Helicase, lymphoid specific (HELLS) in Gallus gallus

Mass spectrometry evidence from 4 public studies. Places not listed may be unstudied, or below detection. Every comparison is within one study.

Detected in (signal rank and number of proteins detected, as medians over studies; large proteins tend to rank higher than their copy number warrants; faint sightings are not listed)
- bursa of Fabricius (Gallus gallus with Reticuloendotheliosis virus) | #470 of 5600 (1 study)
- DT40 cells | #640 of 4100 (1 study)
- midbrain | #1500 of 5800 (1 study)
- chondrogenic micromass culture | #2900 of 5900 (1 study)

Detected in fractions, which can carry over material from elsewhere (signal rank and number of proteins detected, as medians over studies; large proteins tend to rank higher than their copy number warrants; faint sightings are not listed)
- DT40 cells, chromatin | #320 of 4200 (1 study)

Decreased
- chondrogenic micromass cultures from chicken embryonic limb bud chondroprogenitor cells | day 6 vs day 1 of chondrogenic culture | 6.2-fold (n=3)